# Candida albicans Thiosulfate sulfurtransferase (orf19.9899) [A0A1D8PTD8]

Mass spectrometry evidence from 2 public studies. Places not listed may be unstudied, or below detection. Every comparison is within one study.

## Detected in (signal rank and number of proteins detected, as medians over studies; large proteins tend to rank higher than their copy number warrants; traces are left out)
cultured cells [no. 590 of 3300 (1 study)]
bone marrow-derived macrophages (Mus musculus with Candida albicans) [no. 4300 of 9300 (1 study)]

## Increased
YNB-NAG vs YNB minimal medium — Candida albicans SC5314 cells — 1.8x (n=4)

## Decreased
Spider medium vs YNB minimal medium — Candida albicans SC5314 cells — 1.9x (n=4)